Flacc – Fl(2)d-associated complex component, Drosophila melanogaster

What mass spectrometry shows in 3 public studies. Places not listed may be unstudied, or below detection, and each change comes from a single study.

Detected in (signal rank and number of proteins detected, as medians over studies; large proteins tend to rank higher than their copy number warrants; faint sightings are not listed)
prepupa — no. 3000 of 6900 (1 study)
larva — no. 2700 of 5000 (1 study)
testis — no. 3100 of 5700 (1 study)

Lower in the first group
Virilizer knockdown vs lacZ control knockdown — Drosophila S2R+ cells — 1.8× (n=4)

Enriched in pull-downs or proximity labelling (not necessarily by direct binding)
Myc-GFP-Hakai long pull-down vs Myc-GFP alone — GFP-trap pull-downs from Drosophila S2R+ cells — quantified only in Hakai long (n=2)
Myc-GFP-Hakai short pull-down vs Myc-GFP alone — GFP-trap pull-downs from Drosophila S2R+ cells — quantified only in Hakai short (n=2)